Title: hel-2, RuvB-like helicase 2 in Neurospora crassa

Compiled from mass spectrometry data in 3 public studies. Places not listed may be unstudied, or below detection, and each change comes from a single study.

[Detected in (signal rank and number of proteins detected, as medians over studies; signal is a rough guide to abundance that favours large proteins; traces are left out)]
* conidia [#280 of 3600 (1 study)]
* mycelium [#410 of 3600 (1 study)]
* cultured cells [#600 of 3200 (2 studies, 550 to 650)]